## Haloferax volcanii Smc-like protein Sph2 (sph2)

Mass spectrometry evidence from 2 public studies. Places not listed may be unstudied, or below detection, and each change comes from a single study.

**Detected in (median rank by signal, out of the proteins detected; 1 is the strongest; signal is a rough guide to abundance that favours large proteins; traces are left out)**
• cultured cells; rank 140 of 2200 (1 study)

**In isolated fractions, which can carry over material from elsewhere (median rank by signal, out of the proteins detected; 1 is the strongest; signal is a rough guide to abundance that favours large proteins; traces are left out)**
• cultured cells, soluble fraction; rank 220 of 2200 (1 study)
• cultured cells, membranes; rank 470 of 2200 (1 study)